## THUMPD2 – U6 snRNA (guanine-N(2))-methyltransferase THUMPD2, Homo sapiens

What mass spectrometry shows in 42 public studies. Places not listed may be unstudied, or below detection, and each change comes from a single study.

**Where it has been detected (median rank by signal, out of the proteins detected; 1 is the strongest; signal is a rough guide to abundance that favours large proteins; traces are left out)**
LS1034 cells; #980 of 7900 (1 study)
iPSC-derived astrocytes (Homo sapiens with JC polyomavirus); #2700 of 7600 (1 study)
THP-1 macrophages; #2900 of 7100 (1 study)
THP-1 macrophages (Homo sapiens with Vaccinia virus); #3000 of 7200 (1 study)
PANC-1 cells; #3600 of 8400 (1 study)
RKO cells; #3500 of 7000 (1 study)
MAST109 cells; #3900 of 8700 (1 study)
Merkel cell carcinoma xenograft tumor (Homo sapiens with Mus musculus); #4900 of 11000 (1 study)
KCNR cells; #4500 of 8700 (1 study)
heart left ventricle; #3700 of 5500 (1 study)
MEL202 R625G-DEG cells; #4500 of 7900 (1 study)
Mast97 cells; #4900 of 8700 (1 study)
cultured cancer cells; #4900 of 8300 (1 study)
kidney tubular epithelial cells; #5200 of 9200 (1 study)
NCI-H929 cells; #5000 of 8500 (1 study)
HT-29 cells; #4500 of 6800 (1 study)
HCT116 cells; #5000 of 8200 (4 studies, 4100 to 6900)
MCF-7 cells; #5100 of 8200 (2 studies, 4700 to 5600)
induced pluripotent stem cells; #4900 of 7200 (1 study)
T-ALL cells; #5000 of 7500 (1 study)
SW620 cells; #4900 of 7200 (1 study)
embryoid bodies; #5000 of 7200 (1 study)
HEK293 Flp-In cells; #5500 of 8400 (1 study)
HEK293 cells; #5700 of 9000 (3 studies, 4700 to 6500)
Flp-In 293 cells; #5300 of 7700 (1 study)
SK-N-BE(2) cells; #5300 of 7600 (1 study)
MM.1S cells; #5600 of 8300 (1 study)
A375 cells; #5800 of 9000 (1 study)
HEK293T cells; #5900 of 9100 (2 studies, 5500 to 6300)
MDA-MB-468 cells; #6600 of 11000 (1 study)
lymphoma cell lines; #6200 of 9100 (1 study)
PSN1 cells; #6200 of 8900 (1 study)
LS180 cells; #7500 of 11000 (1 study)
SK-MEL-28 cells; #7500 of 11000 (1 study)

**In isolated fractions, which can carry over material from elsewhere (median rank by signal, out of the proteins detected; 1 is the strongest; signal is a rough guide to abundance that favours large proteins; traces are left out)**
SW480 cells, culture medium; #1200 of 5100 (1 study)

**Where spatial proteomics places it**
nucleus; NCI-H1975 cells, NCI-H2009 cells, Flp-In 293 cells
cytosol, including cytoskeleton (UniProt gives nucleus); HCC827 cells
nucleosol; MCF7 cells

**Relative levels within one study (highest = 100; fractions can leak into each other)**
haematopoietic and lymphoid cancer cell lines 100, stomach cancer cell lines 77, ovary cancer cell lines 73, large intestine cancer cell lines 66, down to central nervous system cancer cell lines 35
HCC1599 cells 100, MDA-MB-453 cells 87, HCC2157 cells 70, MDA-MB-468 cells 67, down to HCC1937 cells 40

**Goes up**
primary B cells isolated from human peripheral blood and cultured | EBV infection (2 days) vs uninfected | 1.4× (n=3)
primary B cells isolated from human peripheral blood and cultured | EBV infection (4 days) vs uninfected | 1.6× (n=3)
primary B cells isolated from human peripheral blood and cultured | EBV infection (7 days) vs uninfected | 1.7× (n=3)
primary B cells isolated from human peripheral blood and cultured | EBV infection (14 days) vs uninfected | 1.6× (n=3)
primary B cells isolated from human peripheral blood and cultured | EBV infection (28 days) vs uninfected | 1.4× (n=3)
human Calu-3 lung adenocarcinoma cells | ancestral SARS-CoV-2 (3 days) vs UV-inactivated ancestral virus | 1.4× (n=3)
human KOLF2.1J iPSCs differentiated into neurons in culture | day 3 of neuronal differentiation vs undifferentiated iPSCs | 3.3× (n=5)
human KOLF2.1J iPSCs differentiated into neurons in culture | day 7 of neuronal differentiation vs undifferentiated iPSCs | 14× (n=5)
human KOLF2.1J iPSCs differentiated into neurons in culture | day 10 of neuronal differentiation vs undifferentiated iPSCs | 70× (n=5)
human KOLF2.1J iPSCs differentiated into neurons in culture | day 14 of neuronal differentiation vs undifferentiated iPSCs | 31× (n=5); this study has 2 more such comparisons
human K029A melanoma cells | pitavastatin plus GGPP vs pitavastatin alone, in BRAF-inhibitor resistant cells | 1.3× (n=3)
human SK-N-BE2 neuroblastoma cells expressing Cas9 | MPP8 knockout vs non-targeting control | 1.6× (n=3)

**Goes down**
H9 human embryonic stem cells differentiating into induced neurons by NGN2 induction | day 2 vs day 0 of neuronal differentiation | 1.5× (n=2)
H9 human embryonic stem cells differentiating into induced neurons by NGN2 induction | day 4 vs day 0 of neuronal differentiation | 2× (n=2)
H9 human embryonic stem cells differentiating into induced neurons by NGN2 induction | day 6 vs day 0 of neuronal differentiation | 2.3× (n=2)
H9 human embryonic stem cells differentiating into induced neurons by NGN2 induction | day 8 vs day 0 of neuronal differentiation | 2.2× (n=2); this study has 2 more such comparisons
human K029A melanoma cells | pitavastatin (24 h) vs DMSO, in BRAF-inhibitor resistant cells | 1.3× (n=3)
human ReNcell neural stem cells differentiated into neurons | day 3 vs day 0 of neuronal induction, 2D culture | 1.8× (n=2)
human ReNcell neural stem cells differentiated into neurons | day 8 vs day 0 of neuronal induction, 2D culture | 1.8× (n=2)
human ReNcell neural stem cells differentiated into neurons | day 18 vs day 0 of neuronal induction, 2D culture | 2× (n=2)
human SH-SY5Y neuroblastoma cells | differentiation for 10 days vs undifferentiated, wild type | 2.4× (n=3)
human SW620 colorectal adenocarcinoma cells vs human SW480 colorectal adenocarcinoma cells | SW620 vs SW480 cells | 1.4× (n=3)
human VCaP prostate cancer cells after 2 days in hormone-deprived medium | 1 nM R1881 for 28 h vs DMSO | 1.5× (n=3)

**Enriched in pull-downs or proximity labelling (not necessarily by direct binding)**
BioID streptavidin pull-downs from human HEK293T cells | TRMT112-BirA* pull-down vs BirA* alone | quantified only in TRMT112 WT (n=5)
BioID streptavidin pull-downs from human HEK293T cells | TRMT112-BirA* pull-down vs eGFP-BirA* | quantified only in TRMT112 WT (n=5)

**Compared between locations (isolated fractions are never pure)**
Homo sapiens | RKO cells vs iPSCs | 2× higher (n=3)